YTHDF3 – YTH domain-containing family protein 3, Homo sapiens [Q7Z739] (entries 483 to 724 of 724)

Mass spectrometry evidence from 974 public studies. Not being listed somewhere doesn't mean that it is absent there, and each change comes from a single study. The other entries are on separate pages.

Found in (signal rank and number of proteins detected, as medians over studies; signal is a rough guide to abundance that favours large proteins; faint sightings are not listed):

- pheochromocytoma cells — #2200 of 3600 (1 study)
- oral squamous cell carcinoma — #2500 of 4600 (1 study)
- SUP-T1 cells — #2000 of 3100 (1 study)
- iPSC-derived retinal pigment epithelium — #3200 of 7600 (1 study)
- BeWo b30 cells — #2300 of 4000 (1 study)
- NCI-H660 cells — #3600 of 9500 (1 study)
- KARPAS-45 cells — #2100 of 3400 (1 study)
- T-REx-293 cells — #3100 of 7100 (2 studies, 2800 to 3300)
- pericytes (Homo sapiens with Human immunodeficiency virus 1 with Severe acute respiratory syndrome coronavirus 2) — #3000 of 6500 (1 study)
- Caco-2 cells — #2700 of 5200 (5 studies, 1300 to 3300)
- pericytes (Homo sapiens with Severe acute respiratory syndrome coronavirus 2) — #3000 of 6500 (1 study)
- VL-17A cells — #2900 of 6100 (1 study)
- endometrium — #2300 of 4000 (1 study)
- LS180 cells — #3900 of 11000 (1 study)
- COR-L24 cells — #3400 of 8500 (1 study)
- iPSC-derived neural cells — #3400 of 8300 (1 study)
- OMM2.3 cells — #2100 of 3300 (1 study)
- hepatocytes — #2600 of 4800 (4 studies, 2000 to 3000)
- thoracic aorta — #3100 of 6800 (1 study)
- mature monocyte-derived dendritic cells — #2300 of 3800 (1 study)
- C3A cells — #2200 of 3400 (1 study)
- CD3+ T cells — #2100 of 3100 (1 study)
- proximal tubular epithelial cells — #3000 of 6400 (1 study)
- TEX cells — #3100 of 6800 (1 study)
- jejunal enterocytes — #3000 of 6200 (1 study)
- pancreatic islets — #2600 of 4700 (3 studies, 1400 to 2800)
- monocytes — #2200 of 3400 (2 studies, 2100 to 2400)
- OVSAHO cells — #2700 of 5000 (1 study)
- monocyte-derived mature dendritic cells — #2400 of 3900 (1 study)
- SK-MEL-28 cells — #4000 of 11000 (1 study)
- right atrium — #2800 of 5200 (2 studies, 2400 to 3200)
- kidney tubulointerstitium — #3200 of 6800 (1 study)
- HD-MB03 cells — #2500 of 4300 (2 studies, 2400 to 2700)
- cerebral cortex — #3000 of 6200 (2 studies, 2700 to 3400)
- hepatic progenitor cells — #2300 of 3400 (1 study)
- NALM-6 cells — #3500 of 8100 (1 study)
- U1 cells (Homo sapiens with Human immunodeficiency virus 1) — #3100 of 6400 (1 study)
- placental villi — #2200 of 3200 (1 study)
- diffuse intrinsic pontine glioma cells — #2200 of 3300 (1 study)
- LS1034 cells — #3500 of 7900 (1 study)
- hepatic stellate cells — #3100 of 6400 (1 study)
- jejunal enteroids — #3200 of 6700 (1 study)
- T-ALL cells — #3400 of 7500 (1 study)
- SCC-25 cells — #2300 of 3300 (1 study)
- jejunal mucosa — #3200 of 6400 (1 study)
- dentate gyrus — #2800 of 4900 (1 study)
- acute myeloid leukemia cells — #2600 of 4300 (1 study)
- tonsil — #2900 of 5000 (1 study)
- monocyte-derived mature dendritic cells (Homo sapiens with Human alphaherpesvirus 2) — #2500 of 3900 (1 study)
- colorectal adenoma — #2900 of 5200 (2 studies, 2200 to 3600)
- mature monocyte-derived dendritic cells (Homo sapiens with human herpesvirus 2) — #2500 of 3800 (1 study)
- retinal pigment epithelium — #3500 of 7100 (1 study)
- intestinal organoid monolayers (Homo sapiens with microbial community) — #3300 of 6300 (1 study)
- blood neutrophils — #2700 of 4300 (5 studies, 1500 to 3100)
- iPSC-derived midbrain dopaminergic neurons — #3400 of 6800 (2 studies, 3300 to 3500)
- monocyte-derived mature dendritic cells (Homo sapiens with Human alphaherpesvirus 1) — #2600 of 3900 (1 study)
- anterior lens capsule — #3100 of 5500 (1 study)
- adrenal gland — #3400 of 6900 (2 studies, 2600 to 4300)
- brain organoids (Homo sapiens with Oropouche virus) — #3000 of 5200 (1 study)
- peripheral blood leukocytes — #2700 of 4100 (1 study)
- transplanted colon organoids — #2900 of 4700 (1 study)
- MDA-MB-415 cells — #2700 of 4000 (1 study)
- C-28/I2 cells — #2600 of 3800 (1 study)
- mature monocyte-derived dendritic cells (Homo sapiens with human herpesvirus 1) — #2600 of 3800 (1 study)
- organotypic epidermis — #3400 of 6700 (1 study)
- liver — #2900 of 4900 (10 studies, middle half 2800 to 3000)
- lung tumor — #3200 of 5700 (4 studies, 1500 to 4500)
- H4 cells — #3000 of 5100 (1 study)
- SNU-423 cells — #3500 of 6600 (1 study)
- pleura — #3200 of 5500 (1 study)
- Huh7 xenograft tumor (Homo sapiens with Mus musculus) — #2800 of 4400 (1 study)
- CHME3 cells — #2600 of 3800 (1 study)
- skeletal muscle — #2900 of 4700 (3 studies, 1400 to 3400)
- pancreas — #3400 of 6200 (3 studies, 2300 to 3400)
- pluripotent stem cell-derived neurons — #2800 of 4100 (1 study)
- iPSC-derived astrocytes — #3600 of 6800 (2 studies, 3200 to 4000)
- NCI-H292 cells — #3400 of 6000 (1 study)
- Hep3B2.1-7 cells — #3600 of 6600 (1 study)
- kidney tubules — #3100 of 5000 (1 study)
- HFFF-TERT fibroblasts (Homo sapiens with human cytomegalovirus) — #3400 of 5800 (1 study)
- astrocytes (Homo sapiens with Human immunodeficiency virus 1 with Severe acute respiratory syndrome coronavirus 2) — #3300 of 5600 (1 study)
- white matter — #3700 of 6900 (1 study)
- astrocytes (Homo sapiens with Severe acute respiratory syndrome coronavirus 2) — #3400 of 5600 (1 study)
- medulloblastoma — #4000 of 7700 (2 studies, 3600 to 4300)
- IMR-90 cells — #3900 of 7500 (1 study)
- germinal vesicle oocytes — #3500 of 6000 (1 study)
- AML blasts — #3500 of 5800 (2 studies)
- enteroids — #3700 of 6300 (1 study)
- HMy2.C1R cells — #4100 of 7700 (1 study)
- left atrium — #3400 of 5300 (1 study)
- high-grade glioma — #3200 of 4600 (1 study)
- prostate cancer organoids — #4000 of 7100 (1 study)
- KMS-34 cells — #3300 of 4700 (1 study)
- medulloblastoma tumor — #4400 of 8300 (1 study)
- myocardium — #3800 of 6000 (1 study)
- hESC-derived organoids — #4300 of 7200 (1 study)
- PEO1 cells — #4000 of 6300 (1 study)
- interventricular septum — #3800 of 5400 (1 study)
- 2-cell embryo — #4000 of 6100 (1 study)
- skin organoid epidermis — #4400 of 7100 (1 study)
- liver spheroids — #4100 of 5900 (1 study)
- cervical squamous cell carcinoma cells — #4200 of 6300 (1 study)
- placenta barrier model — #4600 of 7000 (1 study)

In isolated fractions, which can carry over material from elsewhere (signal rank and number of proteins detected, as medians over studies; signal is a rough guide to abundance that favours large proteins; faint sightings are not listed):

- fibroblasts, organelles (Homo sapiens with Murine respirovirus) — #730 of 6700 (1 study)
- fibroblasts, organelles — #770 of 6700 (1 study)
- HEK293F cells, sucrose cushion pellet — #450 of 2000 (1 study)
- U2OS cells, microtubule-enriched residue — #540 of 2800 (1 study)
- WI-26 fibroblasts, culture medium — #450 of 2000 (1 study)
- HEK293T cells, microsomes — #900 of 5600 (1 study)
- HBEC34-KT cells, culture medium — #910 of 5000 (1 study)
- H1299 cells, nuclear inclusions — #800 of 3300 (1 study)
- BEAS-2B cells, nucleus — #950 of 3600 (1 study)
- naive pluripotent stem cells, chromatin — #1300 of 5600 (1 study)
- fibroblasts, nucleus — #1500 of 6600 (1 study)
- BLaER1 cells, chromatin — #1300 of 4800 (1 study)
- MDA-MB-231 cells, cytosol — #1300 of 4200 (1 study)
- fibroblasts, nucleus (Homo sapiens with Murine respirovirus) — #1600 of 6600 (1 study)
- LAPC-4 cells, extracellular vesicles — #1500 of 5600 (1 study)
- foreskin fibroblasts, cytoplasm — #1700 of 5900 (1 study)
- Huh7 cells, cytoplasm — #1700 of 5700 (1 study)
- engineered vascular tissue, ECM-enriched extract (guanidine) — #2100 of 7800 (1 study)

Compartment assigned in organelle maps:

- ribosome — Flp-In 293 cells, iNeurons, CFBE41o- cells
- nucleus (UniProt gives cytoplasm and cytosol) — U2OS cells, NCI-H1568 cells, NCI-H1975 cells
- cytosol, including cytoskeleton — HCC827 cells, MCF7 cells, NCI-H322 cells, U251 cells

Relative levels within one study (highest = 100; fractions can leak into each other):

- BT-549 cells 100, HCC1599 cells 87, HCC2157 cells 82, HCC1937 cells 62, down to MDA-MB-468 cells 49
- KG-1 cells 100, KG-1a cells 87, MOLM-13 cells 73, MM1 cells 69, down to ML-2 cells 30
- TT cells 100, SU.86.86 cells 84, KYSE-270 cells 57, COR-L24 cells 45
- fractions of trophectoderm stem cells: whole 100, nanovesicles 43
- CAL-33 cells 100, SK-N-AS cells 68, HEK293T cells 53, Jurkat cells 41
- PH5CH hepatocytes 100, Huh7 cells 98, SNU-182 cells 77, HuH-6 cells 74, down to HuH-1 cells 43
- LPS141 cells 100, SK-MEL-147 cells 74, SK-MEL-2 cells 60, A431 cells 51, down to Jurkat cells 37
- Panc 10.05 cells 100, SW1990 cells 50, MIA PaCa-2 cells 49, PANC-1 cells 49, down to HPAC cells 34
- PH5CM-LTb1 cells 100, PH5CH-LTm cells 88, PH5CH cells 61, Huh7 cells 61, down to HuH-1 cells 27
- ES-2 cells 100, NIH:OVCAR-3 cells 99, CaOV3 cells 93, KURAMOCHI cells 87, down to OVSAHO cells 34

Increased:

- primary B cells isolated from human peripheral blood and cultured | EBV infection (2 days) vs uninfected | 1.5x (n=3)
- primary B cells isolated from human peripheral blood and cultured | EBV infection (4 days) vs uninfected | 1.4x (n=3)
- surgically resected breast tissue from patients with triple-negative breast cancer | triple-negative breast tumor vs matched adjacent non-tumor tissue | 1.8x (n=9)
- human BT-549 breast cancer cells vs human MCF-10A breast epithelial cells | BT-549 triple-negative breast cancer cells vs non-tumorigenic MCF-10A cells | 1.7x (n=9)
- primary chronic lymphocytic leukemia B cells from peripheral blood of patients, cultured ex vivo | 96 h after BCR stimulation vs before stimulation | 1.6x (n=6)
- urea-soluble insoluble fraction of human HEK293 cells transfected with huntingtin exon 1 constructs | Httex1 72Q vs Httex1 16Q | 110x (n=3)
- urea-soluble insoluble fraction of human HEK293 cells transfected with huntingtin exon 1 constructs | Httex1 72Q-GFP vs GFP alone | 46x (n=3)
- liver tissue from patients with hepatocellular carcinoma | hepatocellular carcinoma tumor vs adjacent non-tumor tissue | 2.4x (n=124)
- liver tissue of hepatocellular carcinoma patients | hepatocellular carcinoma tumor vs matched adjacent non-tumor tissue | 1.7x (n=8)
- formalin-fixed paraffin-embedded liver tissue from patients with hepatocellular carcinoma | lymphocyte-rich hepatocellular carcinoma vs adjacent normal tissue | 2.1x (n=13)
- primary human myotubes differentiated in culture from skeletal muscle myoblasts in serum-free medium | IGF1 supplementation vs none, day 3 of differentiation | 1.6x (n=4)
- single human PC3 prostate cancer cells | cisplatin-induced drug-resistant cells vs parental | 1.6x (n=72)
- human induced pluripotent stem cell-derived retinal pigment epithelium monolayers | 12 h after enzymatic dissociation vs undissociated monolayer | 1.4x (n=3)
- human induced pluripotent stem cell-derived retinal pigment epithelium monolayers | 48 h after enzymatic dissociation vs undissociated monolayer | 1.4x (n=3)
- culture supernatant of human U937 cells | IDN-6556 added to TNF plus Smac mimetic (7 h) | 4x (n=4)

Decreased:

- human ASC/TERT1 adipose-derived mesenchymal stem cells carrying an empty vector | osteogenic induction for 14 days vs growth medium (day 0), mock control cells | 1.5x (n=3)
- brain organoids derived from human induced pluripotent stem cells | prototypic OROV BeAn infection vs mock | 2.8x (n=3)
- brain organoids derived from human induced pluripotent stem cells | novel reassortant OROV infection vs mock | 2.6x (n=3)
- 10-week cortical organoids differentiated from human induced pluripotent stem cells vs human induced pluripotent stem cells (UCLiOO017-A-1 line) | cortical organoids (IDMA medium) vs undifferentiated iPSCs | 1.7x (n=3)
- 10-week cortical organoids differentiated from human induced pluripotent stem cells vs human induced pluripotent stem cells (UCLiOO017-A-1 line) | cortical organoids (BrainPhys medium) vs undifferentiated iPSCs | 6.2x (n=3)
- cultured human cells | STM METTL3 inhibitor vs DMSO | 1.5x (n=4)
- FACS-sorted erythroid cells from in vitro differentiation of human CD34+ hematopoietic stem and progenitor cells | orthochromatic stage vs polychromatophilic stage | 1.9x (n=4)
- esophageal biopsies from humans | Barrett's esophagus vs normal esophagus | 1.8x (n=5)
- human HEK293 cells | MRPS31 knockout vs wild type | 1.5x (n=4)
- human HEK293T cells | DMAC1 knockout vs wild type | 1.5x (n=3)
- human induced pluripotent stem cells undergoing hepatogenic differentiation | day 12 of hepatogenic differentiation vs day 0 undifferentiated | 1.9x (n=4)
- human induced pluripotent stem cells undergoing hepatogenic differentiation | day 12 of HC3X differentiation vs day 0 undifferentiated | 2x (n=4)
- human induced pluripotent stem cells undergoing hepatogenic differentiation | day 20 of HC3X differentiation vs day 0 undifferentiated | 2.8x (n=4)
- human imBMEP-A immortalized bone marrow erythroid progenitor cells | day 7 vs day 0 of differentiation | 2x (n=8)
- human hiPSC-derived Ngn2-induced neurons vs human hiPSCs | Ngn2-induced neurons (18 days) vs hiPSCs | 1.9x (n=2)
- H9 human embryonic stem cells differentiating into induced neurons by NGN2 induction | day 4 vs day 0 of neuronal differentiation | 1.3x (n=2)
- H9 human embryonic stem cells differentiating into induced neurons by NGN2 induction | day 6 vs day 0 of neuronal differentiation | 1.5x (n=2)
- H9 human embryonic stem cells differentiating into induced neurons by NGN2 induction | day 8 vs day 0 of neuronal differentiation | 1.3x (n=2)
- H9 human embryonic stem cells differentiating into induced neurons by NGN2 induction | day 10 vs day 0 of neuronal differentiation | 1.3x (n=2)
- H9 human embryonic stem cells differentiating into induced neurons by NGN2 induction | day 12 vs day 0 of neuronal differentiation | 1.3x (n=2)
- human iPSC-derived NGN2-induced glial-free excitatory neurons (igNeurons) differentiated from iPSCs | 9 days of differentiation vs undifferentiated iPSCs | 1.6x (n=3)
- human iPSC-derived NGN2-induced glial-free excitatory neurons (igNeurons) differentiated from iPSCs | day 40 neurons vs undifferentiated iPSCs | 2.5x (n=3)
- human iPSC-derived cells carrying doxycycline-inducible NGN2, cultured feeder-free | day 14 of neuronal induction vs undifferentiated iPSCs | 1.9x (n=3)
- human iPSC-derived cardiomyocytes | day 60 vs day 5 of maturation, cTnC D65A mutant | 6x (n=3)
- human KOLF2.1J iPSCs differentiated into neurons in culture | day 14 of neuronal differentiation vs undifferentiated iPSCs | 1.7x (n=5)
- human KOLF2.1J iPSCs differentiated into neurons in culture | day 21 of neuronal differentiation vs undifferentiated iPSCs | 2x (n=5)
- human KOLF2.1J iPSCs differentiated into neurons in culture | day 28 of neuronal differentiation vs undifferentiated iPSCs | 2x (n=5)
- human NGN3-inducible iPSC-derived neurons (NGN3m line) differentiated in culture | day 5 vs day 0 of doxycycline-induced NGN3 differentiation | 2.2x (n=3)
- human NGN3-inducible iPSC-derived neurons (NGN3m line) differentiated in culture | day 5 vs day 3 of doxycycline-induced NGN3 differentiation | 1.9x (n=3)
- human Ff-I01 iPSCs differentiated into hepatocyte-like cells in 2D culture | day 7 of differentiation vs day 0 iPSCs | 1.9x (n=3)
- human Ff-I01 iPSCs differentiated into hepatocyte-like cells in 2D culture | day 9 of differentiation vs day 0 iPSCs | 1.7x (n=3)
- human Ff-I01 iPSCs differentiated into hepatocyte-like cells in 2D culture | day 11 of differentiation vs day 0 iPSCs | 1.6x (n=3)
- human Ff-I01 iPSCs differentiated into hepatocyte-like cells in 2D culture | day 13 of differentiation vs day 0 iPSCs | 1.8x (n=3); this study has 2 more such comparisons
- lysosomes isolated by Lyso-IP from human K562 CRISPRi cells (total lysosomal extract) | ATP6V1E1 knockdown vs non-targeting control | 1.3x (n=3)
- RNA-crosslinked protein interphase (OOPS) from human KU812 cells | RUNX1 depletion vs control | 1.6x (n=3)
- human PaTu-8902 pancreatic cancer cells | 500 nM brequinar (7 days) vs DMSO | 1.3x (n=3)
- human ReNcell neural stem cells differentiated into neurons | day 8 vs day 0 of neuronal induction, 2D culture | 1.3x (n=2)
- human ReNcell neural stem cells differentiated into neurons | day 18 vs day 0 of neuronal induction, 2D culture | 1.4x (n=2)
- human ReNcell neural stem cells differentiated into neurons | day 3 vs day 0 of neuronal induction, 3D culture | 1.4x (n=2)
- human ReNcell neural stem cells differentiated into neurons | day 8 vs day 0 of neuronal induction, 3D culture | 1.6x (n=2)
- human ReNcell neural stem cells differentiated into neurons | day 18 vs day 0 of neuronal induction, 3D culture | 2.6x (n=2)
- human RPTEC/TERT1 renal proximal tubular epithelial cells | FLCN knockout vs FLCN wild-type | 1.5x (n=3)
- undifferentiated human THP-1 monocytic cells | 20 nm ammonium gold nanoparticles (15 µg/mL, 24 h) vs untreated | 1.8x (n=3)
- PMA-differentiated human THP-1 macrophages | MVA infection (12 h) vs mock-infected (12 h) | 1.4x (n=2)

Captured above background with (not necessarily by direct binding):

- RNA probe (GGACU-UUAUU ARE motif) pull-downs from lysates of activated human T cells | m6A-methylated ARE probe vs unmethylated probe | 7.8x (n=4, technical repeats)
- RNA probe (TNF 3'UTR sequence) pull-downs from lysates of activated human T cells | m6A-methylated TNF 3'UTR probe vs unmethylated probe | 17x (n=4, technical repeats)
- anti-FLAG pull-downs from human CHLA-266 atypical teratoid rhabdoid tumor cells | 3xFLAG-AMBRA1 pull-down vs 3xFLAG alone, both with pevonedistat | 3x (n=5)
- streptavidin pull-downs of biotinylated proteins from human cells expressing TurboID constructs | TurboID-KCNK3 pull-down vs YFP or empty-vector control | quantified only in TurboID-KCNK3 (n=4)
- RNA pull-downs from nuclear extract of human cultured cells | modified AMANZI A RNA pull-down vs sense control RNA pull-down | 5.9x (n=3)
- anti-CK1α immunoprecipitates from human cultured cells | wild-type (2 h) CK1α pull-down vs CK1α knockout | 2.1x (n=4)
- streptavidin pull-downs of biotinylated proteins from human Flp-In T-REx 293 cells expressing FLAG-TurboID constructs | FLAG-TurboID-UPF1 vs FLAG-TurboID alone, in SMG7 knockout cells with SMG5 knockdown | quantified only in UPF1 KO+SMG5 KD (n=3)
- BioID proximity-labeling pull-downs from human Flp-In T-REx 293 cells | BirA-ADAR1 p150 vs BirA-GFP, untreated | quantified only in p150 untreated (n=3)
- BioID proximity-labeling pull-downs from human Flp-In T-REx 293 cells | BirA-ADAR1 p150 vs BirA-GFP, both interferon alpha 2a treated | quantified only in p150 IFN (n=3)
- BioID proximity-labeling pull-downs from human Flp-In T-REx 293 cells | BirA-ADAR1 p150 vs BirA-GFP, both poly(I:C) treated | quantified only in p150 poly(I:C) (n=3)
- BioID proximity-labeling pull-downs from human Flp-In T-REx 293 cells | BirA-ADAR1 p150 EAA mutant vs BirA-GFP, both interferon alpha 2a treated | quantified only in p150 EAA IFN (n=3)
- BioID proximity-labeling pull-downs from human Flp-In T-REx 293 cells | BirA-ADAR1 p150 EAA mutant vs BirA-GFP, both poly(I:C) treated | quantified only in p150 EAA poly(I:C) (n=3)
- lncRNA RAP-MS pull-downs from human foreskin fibroblasts lytically infected with HCMV Toledo | RNA1.2 sense probe vs antisense probe | quantified only in RNA1.2 sense (n=2)
- lncRNA RAP-MS pull-downs from human foreskin fibroblasts lytically infected with HCMV Toledo | RNA4.9 sense probe vs antisense probe | quantified only in RNA4.9 sense (n=2)
- streptavidin pull-downs of biotinylated proteins from human HEK293 Flp-In T-REx cells carrying BirA*-FLAG-HDLBP | BirA*-FLAG-HDLBP induced (doxycycline) vs uninduced, both with biotin | quantified only in HDLBP BioID (n=2)
- streptavidin pull-downs of APEX2-labelled proteins from human HEK293 cells expressing APEX2-fused constructs | wild-type TTP-APEX2 pull-down vs GFP-APEX2 pull-down | 3.2x (n=3)
- streptavidin pull-downs of biotinylated proteins from human HEK293 Flp-In cells expressing TurboID-RNF10 vs streptavidin pull-downs of biotinylated proteins from human HEK293 Flp-In cells expressing TurboID-eGFP | TurboID-RNF10 (24 h) pull-down vs TurboID-eGFP (6 h induction) pull-down | 4.2x (n=3)
- anti-GFP pull-downs from human HEK293T cells transiently expressing GFP-fusion proteins | GFP-TRIB2 pull-down vs GFP alone | quantified only in TRIB2 (n=3)
- human 293T cells expressing APEX2 alone or APEX2-tagged ER exit site components | APEX2-SEC23B vs APEX2 alone, in parental cells | quantified only in PAR SEC23B (n=4)
- human 293T cells expressing APEX2 alone or APEX2-tagged ER exit site components | APEX2-SEC13 vs APEX2 alone, in TECPR2 mutant cells | quantified only in MUT SEC13 (n=4)
- human 293T cells expressing APEX2 alone or APEX2-tagged ER exit site components | APEX2-SEC23B vs APEX2 alone, in TECPR2 mutant cells | quantified only in MUT SEC23B (n=4)
- streptavidin pull-downs of biotinylated proteins from human HEK293T cells | APEX2-HspB2 with equimolar HspB3 vs APEX2-NLS control | 3.1x (n=2)
- streptavidin pull-downs of biotinylated proteins from human HEK293T cells expressing BioID-Myc constructs | BioID-Myc-EYA4 pull-down vs BioID-Myc alone | 2.8x (n=4)
- streptavidin pull-downs of APEX2-labelled proteins from doxycycline-induced human HEK293T cells expressing APEX2 fusion constructs | wild-type TTP-APEX2 pull-down vs GFP-APEX2 control | 3.6x (n=3)
- anti-HA pull-downs from human HEK293T cells transiently expressing HA-tagged proteins | HA-PRRC2B long pull-down vs HA-mCherry control | quantified only in PRRC2B long (n=4)
- streptavidin pull-downs of biotinylated proteins from human HEK293T cells | split TurboID tau repeat domain proximity labeling vs mock transfection | quantified only in split TurboID TauRD (n=6)
- streptavidin bead pull-downs from lysate of human INA-6 myeloma cells | probe BG135 pull-down vs control beads | quantified only in probe BG135 (n=3)
- streptavidin bead pull-downs from lysate of human INA-6 myeloma cells | probe BG137 pull-down vs control beads | quantified only in probe BG137 (n=3)
- streptavidin pull-downs of biotin-labelled proteins from MALT1-knockout Jurkat cells reconstituted with UltraID constructs | UltraID-MALT1 wild type vs UltraID-P2A-MALT1 control | quantified only in UltraID-MALT1 wt (n=3)
- streptavidin BioID pull-downs from human LX-2 hepatic stellate cells | BirA-YAP pull-down vs BirA empty | 2.2x (n=3)
- streptavidin pull-downs of APEX-biotinylated proteins from tetracycline-induced human U2OS cells under sodium arsenate stress | G3BP1-APEX vs NES-APEX pull-down, both with DMSO and arsenate stress | 5.1x (n=3)
- streptavidin pull-downs of APEX-biotinylated proteins from tetracycline-induced human U2OS cells under sodium arsenate stress | G3BP1-APEX vs NES-APEX pull-down, both with QUMA-1 and arsenate stress | 8.2x (n=4)
- anti-telomere-factor ChIP pull-downs of crosslinked chromatin from human U2OS cells | ZBTB48 ChIP vs IgG ChIP | 2.4x (n=4)
- streptavidin pull-downs of biotinylated proteins from human U87-MG cells expressing doxycycline-induced MX2 constructs with TurboID | MX2-TurboID fusion vs TurboID released from MX2 (T2A control), no interferon | 4.3x (n=4)
- streptavidin pull-downs of biotinylated proteins from human U87-MG cells expressing doxycycline-induced MX2 constructs with TurboID | MX2-TurboID fusion vs TurboID released from MX2 (T2A control), both infected with HSV-1 | 4.7x (n=4)

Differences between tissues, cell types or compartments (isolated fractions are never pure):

- Homo sapiens A549 cells | late vs early endosomes, infected without amphotericin B | 1.5x lower (n=3)
- guanidine-HCl extracts of thoracic aortic aneurysm tissue from patients | heparin cation exchange peak vs protein extract | 31x higher (n=4)
- archival FFPE triple-negative breast cancer tissue, laser-microdissected cellular neighborhoods | immune-enriched vs tumor-enriched cellular neighborhood | 1.7x lower (n=4)
- Homo sapiens foreskin fibroblasts | nuclear vs cytoplasmic fraction, mock-infected | 2.9x lower (n=3)
- Homo sapiens HEK293F cells | nuclear fraction vs cytoplasmic fraction | 1.9x lower (n=4)
- Homo sapiens | HepG2 cells vs PH5CH hepatocytes | 2.3x lower (n=3)
- Homo sapiens | HLE cells vs PH5CH hepatocytes | 1.5x lower (n=3)
- Homo sapiens | hiPS cells vs HEK293 cells, both carrying inducible KRAB-dCas9 | 1.7x higher (n=3)
- Homo sapiens iPSC-derived cortical neurons | neurites vs somata, wild-type ZNF804A | 1.5x lower (n=5)
- Homo sapiens | KURAMOCHI vs OVSAHO cells | 2.5x higher (n=6)
- human neural stem cells | nucleus vs cytosol | 1.6x lower (n=4)

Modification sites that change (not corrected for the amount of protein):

- S2 phosphorylation (Q7Z739): human NCI-H358 lung cancer cells | MRTX1257 (24 h) vs DMSO | 1.3x lower (n=4)
- S2 phosphorylation (Q7Z739): human PANC-1 pancreatic carcinoma cells | vvDD-IL2 vaccinia virus infection vs mock | 2.4x higher (n=4)
- T177 phosphorylation (Q7Z739): human retinal pigment epithelial cells | okadaic acid vs untreated | 6.2x higher (n=3)